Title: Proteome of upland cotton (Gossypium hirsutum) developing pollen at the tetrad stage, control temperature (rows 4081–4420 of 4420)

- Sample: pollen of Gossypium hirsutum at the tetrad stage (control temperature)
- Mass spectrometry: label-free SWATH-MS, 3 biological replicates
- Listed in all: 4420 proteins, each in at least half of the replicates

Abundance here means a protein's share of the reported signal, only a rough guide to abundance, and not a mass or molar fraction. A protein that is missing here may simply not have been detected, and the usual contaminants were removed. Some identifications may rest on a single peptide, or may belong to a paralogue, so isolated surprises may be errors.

Id	Description	Abundance (ppm)	Seen in
LOC107962740	Sugar transport protein 14	5.7	3/3
LOC107934003	GBF-interacting protein 1-like isoform X2	5.7	3/3
LOC107910478	MA3 DOMAIN-CONTAINING TRANSLATION REGULATORY FACTOR 2 isoform X1	5.7	3/3
A0A1U8KR25		5.7	3/3
sdh3	Succinate dehydrogenase subunit 3	5.6	3/3
LOC107912700	Protein CROWDED NUCLEI 1	5.6	3/3
A0A1U8HXK7		5.6	3/3
LOC107944094	LOW QUALITY PROTEIN: bifunctional dethiobiotin synthetase/7,8-diamino-pelargonic acid aminotransferase, mitochondrial	5.6	3/3
A0A1U8N2I6		5.6	3/3
LOC107918776	Phosphoglycerate mutase family protein	5.6	3/3
LOC107953812	Class V chitinase	5.6	3/3
LOC107957609	Vacuolar proton pump subunit B	5.6	3/3
LOC107951622	Exocyst complex component SEC5	5.6	3/3
LOC107919935	Coatomer subunit gamma	5.6	3/3
LOC107959842	TOG domain-containing protein	5.6	3/3
LOC107958916	E3 ubiquitin-protein ligase KEG	5.5	3/3
LOC107915288	Pectinesterase inhibitor domain-containing protein	5.5	3/3
LOC107905976	Endoplasmic reticulum oxidoreductin-1-like	5.5	3/3
A0A1U8KBH4		5.5	3/3
A0A1U8MBY3		5.5	3/3
LOC107923703	CRIB domain-containing protein RIC7	5.5	3/3
A0A1U8N0I7		5.5	3/3
LOC107925905	S-(hydroxymethyl)glutathione dehydrogenase	5.5	3/3
LOC107901235	Probable polyol transporter 6	5.5	3/3
LOC107935461	Syntaxin-81 isoform X1	5.5	3/3
LOC107957974	Calcium-transporting ATPase 1, endoplasmic reticulum-type	5.5	3/3
LOC107901779	16 kDa subunit of oxygen evolving system of photosystem II	5.5	3/3
LOC107918101	alcohol dehydrogenase	5.4	3/3
psaA	Photosystem I P700 chlorophyll a apoprotein A1	5.4	3/3
LOC107909584	DnaJ homolog subfamily B member 1	5.4	3/3
LOC107940261	Probable arabinosyltransferase ARAD1	5.4	3/3
LOC107898324	Anther-specific protein LAT52	5.3	3/3
LOC107891891	Probable peroxygenase 3 isoform X1	5.3	3/3
LOC107930054	Thylakoid lumenal 15 kDa protein 1, chloroplastic	5.3	3/3
LOC107945013	Coatomer subunit alpha	5.3	3/3
A0A1U8PHS4		5.3	3/3
A0A1U8KIE0		5.3	3/3
LOC107904279	Glycerol-3-phosphate dehydrogenase	5.3	3/3
LOC107905599	Cysteine proteinase RD21A	5.3	3/3
LOC107928222	Mediator of RNA polymerase II transcription subunit 27	5.3	3/3
LOC107908998	Alpha-galactosidase	5.3	3/3
LOC107963818	ABC transporter B family member 25, mitochondrial	5.3	3/3
LOC107930732	Uncharacterized protein isoform X1	5.3	3/3
LOC107908555	Ras-related protein RABA2a	5.3	3/3
LOC107930365	dynamin GTPase	5.3	3/3
A0A1U8P249		5.3	3/3
LOC107899649	V-type proton ATPase subunit G	5.2	3/3
A0A1U8PAX2		5.2	3/3
PME2	Pectinesterase	5.2	3/3
LOC107954270	Uncharacterized protein	5.2	3/3
LOC107928928	Squalene synthase	5.2	3/3
LOC107927755	26S proteasome non-ATPase regulatory subunit 1 homolog	5.2	3/3
LOC107909614	Non-functional NADPH-dependent codeinone reductase 2	5.2	3/3
LOC107941165	Tubulin beta chain	5.2	3/3
LOC107890867	Annexin	5.1	3/3
LOC107953946	Expansin	5.1	3/3
LOC107948914	NADPH-dependent aldo-keto reductase, chloroplastic	5.1	3/3
LOC107911368	Pectinesterase	5.1	3/3
LOC107897149	Sucrose-phosphate synthase	5.1	3/3
LOC107941414	FGGY carbohydrate kinase domain-containing protein	5.1	3/3
LOC107962841	Alpha-aminoadipic semialdehyde synthase isoform X1	5.1	3/3
LOC107955231	U6 snRNA-associated Sm-like protein LSm5	5.1	3/3
LOC107933651	Coatomer subunit zeta	5.1	3/3
LOC107952035	Aldehyde dehydrogenase	5	3/3
LOC107941987	Protein disulfide-isomerase 5-3	5	3/3
LOC107925098	Berberine bridge enzyme-like 7	5	3/3
LOC107914591	60S ribosomal protein L5	5	3/3
LOC107957008	Phosducin-like protein 3	4.9	3/3
FLA17	Fasciclin-like arabinogalactan protein 17	4.9	3/3
LOC107928441	Ferredoxin	4.9	3/3
LOC107891724	Phospholipid-transporting ATPase	4.9	3/3
LOC107898942	NADPH-protochlorophyllide oxidoreductase	4.9	3/3
LOC107910598	Pumilio homolog 5	4.9	3/3
LOC107941697	CBM20 domain-containing protein	4.9	3/3
A0A1U8HWG7		4.8	3/3
LOC107961874	Pectate lyase	4.8	3/3
LOC107891346	Septin and tuftelin-interacting protein 1 homolog 1	4.8	3/3
LOC107962490	Ubiquitin-fold modifier 1	4.8	3/3
LOC107933094	Enoyl-CoA delta isomerase 2, peroxisomal	4.8	3/3
LOC107901333	Synaptotagmin-5	4.8	3/3
LOC107929938	Dephospho-CoA kinase	4.8	3/3
LOC107953939	Protein DJ-1 homolog D	4.7	3/3
LOC107900141	Protein RALF-like 4	4.7	3/3
LOC107961287	UPF0098 protein CPn_0877/CP_0992/CPj0877/CpB0906	4.7	3/3
CBL3	Calcineurin B-like protein	4.7	3/3
LOC107941913	Peroxisomal and mitochondrial division factor 2	4.7	3/3
A0A1U8PIG6		4.7	3/3
LOC107923172	CDGSH iron-sulfur domain-containing protein NEET	4.7	3/3
LOC107893212	Ankyrin-1	4.7	3/3
LOC107957263	Methyltransferase	4.7	3/3
LOC107912958	Protein LUTEIN DEFICIENT 5, chloroplastic	4.7	3/3
LOC107894183	Fatty acid amide hydrolase	4.7	3/3
LOC107909640	alpha,alpha-trehalose-phosphate synthase (UDP-forming)	4.7	3/3
LOC107963840	6-phosphofructo-2-kinase/fructose-2, 6-bisphosphatase isoform X1	4.7	3/3
LOC107946918	Calcium uniporter protein 6, mitochondrial	4.6	3/3
LOC107939888	Light-harvesting complex-like protein 3 isotype 2, chloroplastic	4.6	3/3
LOC107946084	WD repeat-containing protein GTS1	4.6	3/3
A0A1U8NZF8		4.6	3/3
LOC107908474	26S proteasome non-ATPase regulatory subunit 1 homolog	4.6	3/3
LOC107903852	5-methyltetrahydropteroyltriglutamate--homocysteine S-methyltransferase	4.6	3/3
LOC107910228	Protein CYPRO4	4.6	3/3
LOC107912014	Probable methyltransferase PMT27	4.6	3/3
A0A1U8PA79		4.6	3/3
A0A1U8JMT8		4.5	3/3
A0A1U8LSQ1		4.5	3/3
A0A1U8IGV5		4.5	3/3
A0A1U8LRM5		4.5	3/3
LOC107928811	Photosystem II repair protein PSB27-H1, chloroplastic	4.5	3/3
LOC107917980	Prolyl endopeptidase	4.4	3/3
LOC107922041	non-specific serine/threonine protein kinase	4.4	3/3
LOC107927806	Endo-1,31,4-beta-D-glucanase	4.4	3/3
LOC107935985	Protein FATTY ACID EXPORT 3, chloroplastic isoform X1	4.4	3/3
LOC107945588	Ras-related protein RABH1b	4.4	3/3
LOC107932815	Transmembrane protein	4.4	3/3
LOC107914078	Uncharacterized protein	4.4	3/3
LOC107909842	REF/SRPP-like protein At1g67360	4.3	3/3
LOC107933567	Tobamovirus multiplication protein 2A	4.3	3/3
LOC107960443	Probable alpha,alpha-trehalose-phosphate synthase [UDP-forming] 7	4.3	3/3
I3NMW7	Peroxidase	4.3	3/3
LOC107930000	PGR5-like protein 1B, chloroplastic	4.3	3/3
LOC107904282	Carboxypeptidase	4.3	3/3
LOC107913447	Tubulin-folding cofactor C	4.3	3/3
LOC107903402	LOW QUALITY PROTEIN: proteasome activator subunit 4-like	4.3	3/3
LOC107934682	Protein transport protein Sec61 subunit alpha	4.3	3/3
LOC107950632	carotenoid 9,10-dioxygenase	4.2	3/3
LOC107905507	Tubulin beta chain	4.2	3/3
A0A1U8MBJ6		4.1	3/3
LOC107896970	Protein CMSS1	4.1	3/3
A0A1U8KXK4		4.1	3/3
A0A1U8I727		4.1	3/3
LOC107959900	ABC transporter G family member 6	4.1	3/3
LOC107914590	Uncharacterized protein	4.1	3/3
LOC107950240	Ras-related protein Rab11C isoform X1	4.1	3/3
LOC107934208	Protein TONNEAU 1a	4.1	3/3
LOC107948512	40S ribosomal protein S5	4	3/3
LOC107910566	ABC transporter B family member 11	4	3/3
LOC107943114	Pectinesterase inhibitor 10	4	3/3
LOC107924414	Proline iminopeptidase	4	3/3
LOC107959905	Protein SIEVE ELEMENT OCCLUSION B	4	3/3
LOC107916198	Major strawberry allergen Fra a 1-3	4	3/3
CPR2	NADPH--cytochrome P450 reductase	4	3/3
A0A1U8J2F9		4	3/3
LOC107921338	Late embryogenesis abundant protein 46	3.9	3/3
LOC107962949	low-specificity L-threonine aldolase	3.9	3/3
LOC107914585	Uncharacterized protein isoform X3	3.9	3/3
LOC107891772	Syntaxin-61 isoform X1	3.9	3/3
LOC107888432	Photosynthetic NDH subunit of subcomplex B 2, chloroplastic	3.9	3/3
A0A1U8I7S3		3.9	3/3
A0A1U8L9B7		3.9	3/3
LOC107915349	glucan endo-1,3-beta-D-glucosidase	3.8	3/3
LOC107900898	Probable beta-D-xylosidase 7	3.8	3/3
LOC107959505	Flavonol synthase/flavanone 3-hydroxylase isoform X1	3.8	3/3
LOC107903159	Carbonic anhydrase	3.8	3/3
A0A1U8HUJ5		3.8	3/3
LOC107892814	Uncharacterized protein At5g39570	3.7	3/3
LOC107958279	glucan endo-1,3-beta-D-glucosidase	3.7	3/3
LOC107920746	Eukaryotic translation initiation factor NCBP	3.7	3/3
LOC107903965	Uncharacterized protein	3.7	3/3
LOC107903109	Cell wall / vacuolar inhibitor of fructosidase 1	3.7	3/3
LOC107961761	Fasciclin-like arabinogalactan protein 3	3.6	3/3
LOC107939266	Peroxidase	3.6	3/3
LOC107924373	Regulator of nonsense transcripts UPF3 isoform X3	3.6	3/3
A0A2U7S5E3	non-specific serine/threonine protein kinase	3.6	3/3
A0A1U8K6E4		3.6	3/3
LOC107946741	Ferredoxin C 2, chloroplastic	3.6	3/3
LOC107932997	Protein arginine N-methyltransferase	3.6	3/3
A0A1U8P4C2		3.6	3/3
LOC107935845	Protein ABA DEFICIENT 4, chloroplastic isoform X1	3.6	3/3
LOC107910720	Transmembrane and coiled-coil domain-containing protein 4 isoform X2	3.6	3/3
LOC107942886	UDP-arabinose 4-epimerase 1	3.6	3/3
LOC107920828	Uncharacterized protein	3.5	3/3
LOC107900816	LOW QUALITY PROTEIN: GTPase LSG1-2	3.5	3/3
LOC107942537	Chaperone protein dnaJ 13	3.5	3/3
A0A1U8P728		3.5	3/3
LOC107885944	Heat shock cognate 70 kDa protein 2	3.5	3/3
A0A1U8PSM6		3.5	3/3
LOC107898600	Cytochrome P450 71D10	3.5	3/3
LOC107953641	Rho GDP-dissociation inhibitor 1-like	3.5	3/3
LOC107914322	Peroxidase	3.5	3/3
LOC107953346	Uncharacterized protein isoform X2	3.5	3/3
LOC107904862	Quinone oxidoreductase-like protein 2 homolog	3.5	3/3
LOC107909301	Clathrin light chain	3.5	3/3
LOC107939077	procollagen-proline 4-dioxygenase	3.5	3/3
CBP1	Chlorophyll a-b binding protein, chloroplastic	3.4	3/3
LOC107919818	Monosaccharide-sensing protein 2-like	3.4	3/3
LOC107935074	Transmembrane emp24 domain-containing protein p24delta3	3.4	3/3
LOC107896585	Uncharacterized protein isoform X4	3.4	3/3
LOC107924399	Vacuolar protein sorting-associated protein 35	3.4	3/3
LOC107949754	non-specific serine/threonine protein kinase	3.4	3/3
LOC107947556	Stress-related protein	3.4	3/3
LOC107913117	33 kDa subunit of oxygen evolving system of photosystem II	3.3	3/3
LOC107895542	1,3-beta-glucan synthase	3.3	3/3
LOC107898520	Ras-related protein RABH1e	3.3	3/3
LOC107936549	Phosphatidylinositol/phosphatidylcholine transfer protein SFH12 isoform X2	3.3	3/3
LOC107957194	Endochitinase EP3	3.3	3/3
LOC107922475	alcohol dehydrogenase	3.3	3/3
LOC107894667	Acyltransferase-like protein At1g54570, chloroplastic	3.3	3/3
LOC107936847	Protease Do-like 2, chloroplastic	3.3	3/3
LOC107890561	Endochitinase EP3	3.3	3/3
LOC107959740	23 kDa subunit of oxygen evolving system of photosystem II	3.2	3/3
LOC107958148	Cysteine proteinase RD21A	3.2	3/3
LOC107912675	60S ribosomal protein L18a	3.2	3/3
LOC107949224	Protein FAR1-RELATED SEQUENCE	3.1	3/3
LOC107937699	N-terminal kinase-like protein isoform X3	3.1	3/3
LOC107932088	2-oxoglutarate-Fe(II) type oxidoreductase hxnY isoform X1	3.1	3/3
LOC107954744	Chlorophyll a-b binding protein, chloroplastic	3.1	3/3
LOC107915126	Histone H1	3.1	3/3
LOC107911892	Cytochrome P450 family protein	3.1	3/3
LOC107912843	La-related protein 1C	3.1	3/3
UGPase	UTP--glucose-1-phosphate uridylyltransferase	3	3/3
LOC107924390	BPI/LBP family protein At1g04970 isoform X1	3	3/3
LOC107913855	Nascent polypeptide-associated complex subunit beta	3	3/3
LOC107897491	DNA-directed RNA polymerase subunit beta	3	3/3
LOC107913370	Probable plastid-lipid-associated protein 12, chloroplastic isoform X1	3	3/3
LOC107907129	non-specific serine/threonine protein kinase	2.9	3/3
A0A1U8LVP9		2.9	3/3
LOC107921938	Late embryogenesis abundant protein D-113-like	2.9	3/3
LOC107899632	Glutathione S-transferase	2.9	3/3
ACO1	aminocyclopropanecarboxylate oxidase	2.9	3/3
A0A1U8M970		2.9	3/3
LOC107916806	Translation initiation factor eIF2B subunit delta	2.9	3/3
A0A1U8NIU9		2.9	3/3
LOC107913356	Cytochrome c oxidase subunit 6a, mitochondrial	2.9	3/3
LOC107958961	Probable sugar phosphate/phosphate translocator At4g32390	2.8	3/3
LOC107906295	UDP-glycosyltransferase 87A1	2.8	3/3
LOC107887365	Nodulin-like protein	2.8	3/3
LOC107961992	ATP synthase gamma chain, chloroplastic	2.8	3/3
LOC107941621	Pollen allergen Che a 1-like	2.8	3/3
A0A1U8PMK3		2.8	3/3
LOC107950603	Glycosyltransferase	2.7	3/3
LOC107938139	Tubulin beta chain	2.7	3/3
LOC107960758	Protein STRUBBELIG-RECEPTOR FAMILY 5	2.7	3/3
LOC107918812	Photosynthetic NDH subunit of lumenal location 2, chloroplastic	2.7	3/3
A0A1U8MQT6		2.7	3/3
A0A1U8PQC2		2.7	3/3
A0A1U8PSC0		2.7	3/3
LOC107928868	EC protein homolog	2.6	3/3
LOC107926414	Pectinesterase	2.6	3/3
LOC107924534	60S ribosomal protein L13a-4	2.6	3/3
LOC107954997	Subtilisin-like protease SBT5.3	2.6	3/3
A0A1U8K6G8		2.6	3/3
A0A3Q7ZZ41		2.6	3/3
LOC107926947	fructose-bisphosphate aldolase	2.6	3/3
LOC107908556	Ras-related protein RABD1-like	2.6	3/3
LOC107920155	Probable serine/threonine-protein phosphatase 2A regulatory subunit B'' subunit TON2	2.5	3/3
LOC107943926	O-fucosyltransferase family protein	2.5	3/3
LOC107954710	Zinc finger CCCH domain-containing protein 3	2.5	3/3
LOC107931017	Golgin candidate 2	2.5	3/3
LOC107908343	V-type proton ATPase subunit G	2.4	3/3
A0A1U8MTZ4		2.4	3/3
LOC107909001	Ferredoxin-thioredoxin reductase, variable chain	2.4	3/3
LOC107945394	Ras-related protein RABH1e	2.4	3/3
LOC107921798	Uncharacterized protein	2.4	3/3
LOC107912382	Uncharacterized protein LOC107912382 isoform X1	2.4	3/3
LOC107961921	GDSL esterase/lipase At5g33370	2.3	3/3
A0A1U8NLJ9		2.3	3/3
LOC107890779	Thylakoid lumenal 17.4 kDa protein, chloroplastic	2.3	3/3
LOC107891182	Exocyst subunit Exo70 family protein	2.3	3/3
LOC107897828	Heat shock cognate 70 kDa protein 2	2.3	3/3
LOC107925236	Clathrin light chain	2.3	3/3
A0A1U8IN20		2.3	3/3
LOC107894847	Translationally-controlled tumor protein homolog isoform X1	2.3	3/3
LOC107926271	Calmodulin-binding protein 60 B	2.3	3/3
LOC107945253	Uncharacterized protein isoform X2	2.3	3/3
petA	Cytochrome f	2.3	3/3
LOC107923819	Vacuolar proton pump subunit B	2.3	3/3
LOC107926033	Titin homolog isoform X2	2.3	3/3
A0A1U8I1Q4		2.2	3/3
LOC107886394	Lon protease homolog 2, peroxisomal	2.2	3/3
LOC107916297	Germin-like protein	2.2	3/3
LOC107904643	Oleosin G	2.2	3/3
LOC107927947	Coatomer subunit gamma	2.2	3/3
LOC107889017	Syntaxin-61	2.2	3/3
LOC107886419	Pathogenesis-related thaumatin-like protein 3.5	2.2	3/3
LOC107932637	Mitochondrial arginine transporter BAC2 isoform X1	2.2	3/3
LOC107937089	Protein transport protein Sec61 subunit gamma-like	2.2	3/3
LOC107922595	40S ribosomal protein S8	2.1	3/3
LOC107932833	Endoglucanase	2.1	3/3
LOC107891681	Late embryogenesis abundant protein D-7 isoform X2	2.1	3/3
LOC107928581	Preprotein translocase subunit SECE1	2.1	3/3
LOC107922054	Zinc finger CCCH domain-containing protein 17	2.1	3/3
LOC107959851	Carbonic anhydrase	2	3/3
LOC107925161	FYVE-type domain-containing protein	2	3/3
LOC107912414	Isoamylase 2, chloroplastic-like	1.9	3/3
LTP7	Non-specific lipid-transfer protein	1.9	3/3
LOC107950547	Protein EXORDIUM-like 6	1.9	3/3
LOC107947319	Heat shock protein 83	1.9	3/3
LOC107886536	Paramyosin	1.9	3/3
LOC107944192	Phospholipid:diacylglycerol acyltransferase 1	1.9	3/3
LOC107904245	Exocyst complex component Sec8	1.9	3/3
LOC107962106	Very-long-chain aldehyde decarbonylase CER1	1.9	3/3
LOC107945153	Probable beta-D-xylosidase 5	1.9	3/3
LOC107946708	Poly(U)-specific endoribonuclease-A	1.8	3/3
MPK28	mitogen-activated protein kinase	1.8	3/3
LOC107946070	O-methyltransferase 1, chloroplastic	1.8	3/3
LOC107920602	V-type proton ATPase subunit G	1.8	3/3
psaB	Photosystem I P700 chlorophyll a apoprotein A2	1.8	3/3
LOC107957476	non-specific serine/threonine protein kinase	1.8	3/3
LOC107937603	Rhomboid-like protein 19	1.7	3/3
LOC107890785	Molybdate-anion transporter	1.7	3/3
LOC107962619	DUF3119 family protein	1.6	3/3
LOC107898345	Guanosine nucleotide diphosphate dissociation inhibitor	1.6	3/3
LOC107904718	Annexin	1.6	3/3
A0A1U8I6W9		1.6	3/3
LOC107939360	26S proteasome non-ATPase regulatory subunit 1 homolog	1.6	3/3
LOC107922820	Protein GET1 isoform X3	1.6	3/3
LOC107947269	Plastid division protein PDV1	1.6	3/3
LOC107925138	Sm protein B	1.5	3/3
LOC107896015	Vacuolar sorting protein 39	1.5	3/3
LOC107908774	Coatomer subunit gamma	1.5	3/3
U5HTS8		1.5	3/3
LOC107918493	Uncharacterized protein isoform X4	1.4	3/3
LOC107890446	starch synthase	1.4	3/3
LOC107960338	26S proteasome non-ATPase regulatory subunit 1 homolog	1.4	3/3
LOC107959846	2-methylene-furan-3-one reductase-like	1.4	3/3
LOC107922717	Uncharacterized protein	1.4	3/3
A0A1U8L0A2		1.3	3/3
LOC107933306	Translocase of chloroplast 159, chloroplastic	1.3	3/3
LOC107930432	7-dehydrocholesterol reductase	1.3	3/3
LOC107904786	Cytochrome c	1.3	3/3
LOC107959255	FHA domain-containing protein	1.2	3/3
A0A1U8NVX0		1.2	3/3
LOC107901956	ATP synthase gamma chain, chloroplastic	1.1	3/3
TPS1	(+)-delta-cadinene synthase	1	3/3
LOC107893443	Probable sugar phosphate/phosphate translocator At5g25400	1	3/3
LOC107953382	Scopoletin glucosyltransferase	0.94	3/3
A0A1U8IWK0		0.88	3/3
LOC107891876	Uncharacterized protein LOC107891876	0.88	3/3
LOC107932255	O-acyltransferase	0.84	3/3
LOC107954437	Cytochrome b5	0.82	3/3
LOC107937273	Probable polygalacturonase At1g80170	0.8	3/3
LOC107936009	4-coumarate--CoA ligase-like 7	0.79	3/3
LOC107937420	Leucine carboxyl methyltransferase 1 homolog	0.72	3/3
LOC107917837	Isopentenyl-diphosphate delta-isomerase	0.7	3/3
A0A1U8MSM9		0.5	3/3
A0A1U8IX03		0.41	3/3
LOC107909482	Aspartyl protease family protein 1	0.4	3/3
LOC107915913	Protein DMP2	0.33	3/3
LOC107945476	Protein Mpv17	0.22	3/3
LOC107948928	GrpE protein homolog	0.12	2/3